## Homo sapiens LRRC4B (Leucine-rich repeat-containing protein 4B) [Q9NT99]

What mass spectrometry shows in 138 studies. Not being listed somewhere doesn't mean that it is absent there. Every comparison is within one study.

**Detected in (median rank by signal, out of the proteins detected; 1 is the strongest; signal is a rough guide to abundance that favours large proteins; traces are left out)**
* brain organoids (Homo sapiens with Oropouche virus)  rank 250 of 5200 (1 study)
* cerebrospinal fluid  rank 270 of 760 (22 studies, middle half 240 to 350)
* aqueous humor  rank 600 of 1500 (2 studies, 480 to 730)
* iPSC-derived dopaminergic neurons  rank 1700 of 8800 (1 study)
* iPSC-derived neuronal cells  rank 1700 of 7600 (1 study)
* iPSC-derived cortical neurons  rank 1500 of 5500 (2 studies, 1100 to 1900)
* pluripotent stem cell-derived neurons  rank 1400 of 4100 (1 study)
* iPSC-derived astrocytes  rank 1900 of 6100 (2 studies)
* iPSC-derived midbrain progenitor cells  rank 2200 of 6700 (1 study)
* iPSC-derived neural cells  rank 2400 of 8300 (1 study)
* cerebral organoids  rank 2300 of 6800 (5 studies, 1400 to 3100)
* differentiated neural progenitor cells  rank 2100 of 5900 (1 study)
* brain  rank 2000 of 5100 (3 studies, 700 to 2300)
* neural stem cells  rank 2600 of 8400 (2 studies, 2500 to 2700)
* LGG275 astrocytoma cells  rank 2000 of 5300 (1 study)
* H4 cells  rank 2100 of 5100 (1 study)
* choroid plexus organoids  rank 2400 of 6300 (1 study)
* temporal cortex  rank 2100 of 4800 (2 studies, 1600 to 2500)
* olfactory bulb  rank 1800 of 3300 (1 study)
* hippocampal graft (Homo sapiens with Mus musculus)  rank 2700 of 7600 (1 study)
* white matter  rank 2600 of 6900 (1 study)
* telencephalic organoids  rank 2400 of 5900 (1 study)
* CA1 region of hippocampus  rank 2300 of 5300 (1 study)
* iPSC-derived neurons  rank 2700 of 7500 (4 studies, 1600 to 3900)
* medulla oblongata  rank 1800 of 2900 (1 study)
* cerebral cortex  rank 2500 of 5500 (4 studies, 1800 to 3200)
* entorhinal cortex  rank 2400 of 4800 (1 study)
* iPSC-derived astrocytes (Homo sapiens with JC polyomavirus)  rank 3000 of 7600 (1 study)
* cortical organoids  rank 2400 of 4900 (4 studies, 1400 to 3100)
* midbrain organoids  rank 2300 of 4400 (2 studies, 820 to 3700)
* hippocampus  rank 2500 of 4700 (2 studies)
* medulloblastoma tumor  rank 3300 of 8300 (1 study)
* premotor cortex  rank 2200 of 3700 (1 study)
* iPSC-derived midbrain dopaminergic neurons  rank 3000 of 6800 (2 studies, 2900 to 3200)
* frontal lobe  rank 2000 of 3000 (1 study)
* high-grade glioma  rank 2500 of 4600 (1 study)
* substantia nigra  rank 2700 of 5000 (2 studies, 2300 to 3100)
* cerebellum  rank 2300 of 3800 (2 studies, 2300 to 2400)
* perirhinal cortex  rank 2700 of 4900 (1 study)
* diffuse intrinsic pontine glioma cells  rank 2300 of 3300 (1 study)
* frontal cortex  rank 2900 of 5300 (2 studies, 2300 to 3600)
* brainstem  rank 2800 of 4000 (1 study)
* prefrontal cortex  rank 4100 of 8500 (1 study)
* medulloblastoma  rank 4100 of 7700 (2 studies, 3300 to 4900)
* SH-SY5Y cells  rank 4100 of 7500 (8 studies, middle half 3700 to 4400)
* A673 cells  rank 3800 of 6300 (1 study)
* dentate gyrus  rank 3400 of 4900 (1 study)
* iPSC-derived retinal pigment epithelium  rank 4300 of 7600 (1 study)
* induced pluripotent stem cells  rank 4500 of 7700 (2 studies, 4300 to 4700)
* U2OS cells  rank 4700 of 8000 (5 studies, 3600 to 5600)
* HEK293 cells  rank 5100 of 8800 (4 studies, 3100 to 5500)
* K562 cells  rank 4800 of 7700 (3 studies, 4000 to 5500)
* induced neurons  rank 4800 of 7600 (3 studies, 1500 to 4900)
* MEL202 R625G-DEG cells  rank 5000 of 7900 (1 study)
* MAST109 cells  rank 5400 of 8700 (1 study)
* Mast97 cells  rank 5400 of 8700 (1 study)
* KCNR cells  rank 5400 of 8700 (1 study)
* embryoid bodies  rank 5500 of 9000 (1 study)
* iPSC-derived cardiomyocytes  rank 7100 of 11000 (1 study)

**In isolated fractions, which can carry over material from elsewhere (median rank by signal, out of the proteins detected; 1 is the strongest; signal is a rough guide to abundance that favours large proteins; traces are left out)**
* cerebrospinal fluid, bead-enriched fraction  rank 81 of 880 (1 study)
* REH cells, cell surface  rank 180 of 2300 (1 study)
* T128 cells, cell surface  rank 260 of 2800 (1 study)
* THP-1 cells, cell surface  rank 150 of 540 (1 study)
* cerebrospinal fluid, depleted of abundant proteins  rank 200 of 750 (3 studies, 120 to 250)
* SH-SY5Y cells, cell surface  rank 350 of 2300 (1 study)
* cerebrospinal fluid, extracellular vesicles  rank 280 of 1300 (1 study)
* iPSC-derived astrocytes, culture medium  rank 570 of 3100 (1 study)
* iPSC-derived astrocytes, extracellular vesicles  rank 690 of 2700 (1 study)
* neuroblastoma xenograft, plasma membrane  rank 1100 of 4300 (1 study)

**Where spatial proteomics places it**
* plasma membrane  U2OS cells, HEK293 cells, iNeurons

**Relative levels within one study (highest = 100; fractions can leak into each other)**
* HCC1569 cells 100, SK-BR-3 cells 42, LCC2 cells 33, BT-549 cells 30, down to HCC1937 cells 26
* REH cells cell surface 100, TOM-1 cells cell surface 1, RS4;11 cells cell surface 1
* REH cells 100, COG-LL-355h cells 64, 697 cells 31, NALM-16 cells 20, down to ALL-PO cells 15
* fractions of neural stem cells: nucleus 100, whole 59, cytosol 34

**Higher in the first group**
* human cerebral organoids derived from stem cells | day 43 vs day 0 of differentiation | 1.6x (n=4)
* human cerebral organoids derived from stem cells | day 70 vs day 0 of differentiation | 2.1x (n=4)
* human cerebral organoids derived from stem cells | day 120 vs day 0 of differentiation | 2.1x (n=4)
* 10-week cortical organoids differentiated from human induced pluripotent stem cells vs human induced pluripotent stem cells (UCLiOO017-A-1 line) | cortical organoids (IDMA medium) vs undifferentiated iPSCs | quantified only in IDMA organoid (n=3)
* 10-week cortical organoids differentiated from human induced pluripotent stem cells vs human induced pluripotent stem cells (UCLiOO017-A-1 line) | cortical organoids (BrainPhys medium) vs undifferentiated iPSCs | quantified only in BrainPhys organoid (n=3)
* human neural stem cells differentiated in culture for 14 days vs human neural stem cells in culture | 14 days of differentiation (PBS) vs undifferentiated | 4.2x (n=3)
* embryoid bodies differentiated from human hi12 iPSCs vs human hi12 induced pluripotent stem cells | embryoid bodies vs iPSCs | 3.7x (n=3)
* embryoid bodies differentiated from human H9 embryonic stem cells vs human H9 embryonic stem cells | embryoid body differentiation vs undifferentiated stem cells | 2x (n=3)
* human HEK293 wild-type cells | hypoxia (1% O2, 1 week) vs normoxia (21% O2) | 1.6x (n=3)
* human HEK293T cells | chronic heat stress 39 °C for 4 days vs 37 °C, Hsp90α knockout | 1.7x (n=3)
* human HEK293T cells | chronic heat stress 39 °C for 4 days vs 37 °C, Hsp90β knockout | 2.5x (n=3)
* human hiPSC-derived Ngn2-induced neurons vs human hiPSCs | Ngn2-induced neurons (18 days) vs hiPSCs | quantified only in iN neurons (n=2)
* H9 human embryonic stem cells differentiating into induced neurons by NGN2 induction | day 6 vs day 0 of neuronal differentiation | 1.8x (n=2)
* H9 human embryonic stem cells differentiating into induced neurons by NGN2 induction | day 8 vs day 0 of neuronal differentiation | 1.7x (n=2)
* H9 human embryonic stem cells differentiating into induced neurons by NGN2 induction | day 10 vs day 0 of neuronal differentiation | 1.8x (n=2)
* H9 human embryonic stem cells differentiating into induced neurons by NGN2 induction | day 12 vs day 0 of neuronal differentiation | 1.8x (n=2)
* human iPSC-derived NGN2-induced glial-free excitatory neurons (igNeurons) differentiated from iPSCs | 9 days of differentiation vs undifferentiated iPSCs | 7.7x (n=3)
* human iPSC-derived NGN2-induced glial-free excitatory neurons (igNeurons) differentiated from iPSCs | day 15 vs day 9 of differentiation | 1.5x (n=3)
* human iPSC-derived NGN2-induced glial-free excitatory neurons (igNeurons) differentiated from iPSCs | day 40 neurons vs undifferentiated iPSCs | 9.5x (n=3)
* human iPSC-derived cells carrying doxycycline-inducible NGN2, cultured feeder-free | day 7 of neuronal induction vs undifferentiated iPSCs | quantified only in Day 7 neurons (n=3)
* human iPSC-derived cells carrying doxycycline-inducible NGN2, cultured feeder-free | day 14 of neuronal induction vs undifferentiated iPSCs | quantified only in Day 14 neurons (n=3)
* human KOLF2.1J iPSCs differentiated into neurons in culture | day 7 of neuronal differentiation vs undifferentiated iPSCs | 5.5x (n=5)
* human KOLF2.1J iPSCs differentiated into neurons in culture | day 10 of neuronal differentiation vs undifferentiated iPSCs | 7x (n=5)
* human KOLF2.1J iPSCs differentiated into neurons in culture | day 14 of neuronal differentiation vs undifferentiated iPSCs | 10x (n=5)
* human KOLF2.1J iPSCs differentiated into neurons in culture | day 21 of neuronal differentiation vs undifferentiated iPSCs | 14x (n=5)
* human KOLF2.1J iPSCs differentiated into neurons in culture | day 28 of neuronal differentiation vs undifferentiated iPSCs | 15x (n=5)
* human Ff-I01 iPSCs differentiated into hepatocyte-like cells in 2D culture | day 13 of differentiation vs day 0 iPSCs | 1.7x (n=3)
* human Ff-I01 iPSCs differentiated into hepatocyte-like cells in 2D culture | day 17 of differentiation vs day 0 iPSCs | 12x (n=2)
* human Ff-I01 iPSCs differentiated into hepatocyte-like cells in 2D culture | day 21 of differentiation vs day 0 iPSCs | 5.8x (n=3)
* human K562 cells with SNORD98 gene inactivated | PMA vs untreated, in SNORD98-inactivated cells | quantified only in SNORD98 KO PMA (n=4)
* human K562 cells with SNORD91A gene inactivated | PMA vs untreated, in SNORD91A-inactivated cells | quantified only in SNORD91A KO PMA (n=4)
* human K562 chronic myeloid leukemia cells and their imatinib-resistant derivative ImR | imatinib-resistant ImR vs parental K562, both drug-free | 2.1x (n=4)
* human LUHMES cells differentiated towards neurons in culture | day 15 of differentiation vs day 0, wild type | quantified only in WT day 15 (n=3)
* human ReNcell neural stem cells differentiated into neurons | day 3 vs day 0 of neuronal induction, 2D culture | 2.9x (n=2)
* human ReNcell neural stem cells differentiated into neurons | day 8 vs day 0 of neuronal induction, 2D culture | 4x (n=2)
* human ReNcell neural stem cells differentiated into neurons | day 18 vs day 0 of neuronal induction, 2D culture | 3.5x (n=2)
* human ReNcell neural stem cells differentiated into neurons | day 3 vs day 0 of neuronal induction, 3D culture | 1.6x (n=2)
* human ReNcell neural stem cells differentiated into neurons | day 8 vs day 0 of neuronal induction, 3D culture | 1.6x (n=2)
* human SH-SY5Y neuroblastoma cells | retinoic acid (7 days) vs vehicle | 1.7x (n=3)
* human SH-SY5Y neuroblastoma cells | differentiated vs undifferentiated, wild type | 3.2x (n=3)
* human SH-SY5Y neuroblastoma cells | retinoic acid in 10% FBS for 6 days vs undifferentiated | 2.6x (n=3)
* human SH-SY5Y neuroblastoma cells | retinoic acid then retinoic acid plus TPA in 10% FBS for 6 days vs undifferentiated | 1.5x (n=3)
* human SH-SY5Y neuroblastoma cells | retinoic acid in 3% FBS for 6 days vs undifferentiated | 2.2x (n=3)
* human SH-SY5Y neuroblastoma cells | retinoic acid then retinoic acid plus TPA in 3% FBS for 6 days vs undifferentiated | 1.6x (n=3)
* human SH-SY5Y neuroblastoma cells | differentiation for 10 days vs undifferentiated, wild type | 2x (n=3)

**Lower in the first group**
* high-abundance-protein-depleted serum from adult humans | COVID-19 patients vs healthy controls | 1.5x (n=7)
* cerebrospinal fluid from human donors | 0.1% blood spike-in vs no blood | 1.6x (n=4)
* H9 human embryonic stem cells differentiating into induced neurons by NGN2 induction | day 1 vs day 0 of neuronal differentiation | 1.5x (n=2)
* small extracellular vesicles from the supernatant of human iPSC-derived astrocytes | TNFα and IL-1β stimulation (14 days) vs unstimulated | 1.7x (n=5)
* human iPSC-derived (KOLF2.1J) neurons differentiated for 21 days | H1N1 (MOI 5, 5 days) vs mock infection | 1.6x (n=3)
* human iPSC-derived (KOLF2.1J) neurons differentiated for 21 days | HSV-1 (MOI 0.1, 5 days) vs mock infection | 2.7x (n=3)
* human iPSC-derived (KOLF2.1J) neurons differentiated for 21 days | HSV-1 (MOI 1, 5 days) vs mock infection | 3.2x (n=3)
* human iPSC-derived (KOLF2.1J) neurons differentiated for 21 days | HSV-1 (MOI 5, 5 days) vs mock infection | 3x (n=3)
* membrane proteins from human lung adenocarcinoma cell lines | CL1-5 cell line vs CL1-0 cell line | quantified only in CL1-0 (n=3)
* human OMM2.5 uveal melanoma cells expressing Cas9 with a doxycycline-inducible CDS2 sgRNA | doxycycline-induced CDS2 knockout vs DMSO vehicle | 1.5x (n=3)
* human U-2 OS osteosarcoma cells | 32 °C vs 37 °C in CPSF6 knockdown cells | 1.5x (n=4)

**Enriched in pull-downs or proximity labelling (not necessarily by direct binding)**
* cell surface of human 293T cells | biotinylated glycoproteins vs non-biotinylated background, parental cells | 230x (n=4)
* cell surface of human 293T cells | biotinylated glycoproteins vs non-biotinylated background, TECPR2 mutant cells | 1200x (n=4)
* streptavidin pull-downs of cell-surface proximity-labelled human MEL562 melanoma cells | TLR7 probe vs IgG control | 23x (n=3)

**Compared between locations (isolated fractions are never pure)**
* cortical brain tissue of healthy adult humans | isolated cerebral vessels vs bulk cortical tissue | 4.3x lower (n=4)
* human neural stem cells | nucleus vs whole cell input | 1.6x higher (n=4)
* human neural stem cells | nucleus vs cytosol | 3x higher (n=4)